Title: Oryza sativa Os03g0767500, Thioredoxin-like protein HCF164, chloroplastic [Q7Y0D4]

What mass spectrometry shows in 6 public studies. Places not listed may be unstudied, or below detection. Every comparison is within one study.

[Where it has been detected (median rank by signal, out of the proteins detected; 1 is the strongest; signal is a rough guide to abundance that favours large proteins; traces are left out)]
- leaf | rank 1400 of 5200 (4 studies, 320 to 2400)
- seedling | rank 2100 of 4200 (1 study)
- shoot (Oryza sativa with Rhizoctonia solani) | rank 2800 of 4300 (1 study)
- shoot | rank 2800 of 4300 (1 study)